== PA1737 Probable 3-hydroxyacyl-CoA dehydrogenase in Pseudomonas aeruginosa [Q9I300] ==

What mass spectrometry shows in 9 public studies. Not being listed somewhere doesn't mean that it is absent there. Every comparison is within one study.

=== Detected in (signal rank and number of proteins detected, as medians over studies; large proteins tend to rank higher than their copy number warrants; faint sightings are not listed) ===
• cultured cells (Pseudomonas aeruginosa with Pseudomonas phage WCHPA-P1)	#1300 of 3400 (1 study)
• cultured cells	#1500 of 2800 (7 studies, 390 to 2100)
• cultured cells (Pseudomonas aeruginosa with Pseudomonas phage phiKZ)	#1800 of 2700 (1 study)

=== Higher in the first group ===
• Pseudomonas aeruginosa clinical isolate LESB58 grown in cation-adjusted Mueller-Hinton broth | carbenicillin (4 h) vs untreated 4 h control | 1.6× (n=4)